**Brassica oleracea A0A0D2ZQS5 (Water-soluble chlorophyll protein)**

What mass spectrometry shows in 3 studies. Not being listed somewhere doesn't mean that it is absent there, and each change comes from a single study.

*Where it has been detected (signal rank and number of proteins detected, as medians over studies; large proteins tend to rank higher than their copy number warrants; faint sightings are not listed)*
* leaf: #1400 of 5200 (1 study)

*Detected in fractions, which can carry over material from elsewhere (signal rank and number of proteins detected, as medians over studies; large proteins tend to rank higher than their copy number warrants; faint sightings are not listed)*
* oral secretion, regurgitant (Pieris brassicae with Brassica oleracea): #9 of 480 (1 study)
* apoplast, extracellular vesicles: #72 of 890 (1 study)